**Mycolicibacterium smegmatis MSMEG_2269 NHL repeat protein**

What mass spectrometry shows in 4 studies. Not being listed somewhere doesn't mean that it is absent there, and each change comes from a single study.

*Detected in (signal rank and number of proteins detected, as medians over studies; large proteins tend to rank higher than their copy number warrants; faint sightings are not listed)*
* cultured cells	no. 950 of 2600 (3 studies, 780 to 1900)

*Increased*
* Mycolicibacterium smegmatis mc2155 altRP deletion mutant complemented with altRP in trans cultures vs Mycolicibacterium smegmatis mc2155 altRP operon deletion mutant cultures | altRP complement vs ΔaltRP mutant, both zinc-limited | quantified only in Complement zinc-limited (n=3)
* Mycolicibacterium smegmatis MC2 155 cultures grown in 7H9 medium | heat shock 45 °C for 3 h vs 37 °C, wild type | 2.4-fold (n=3)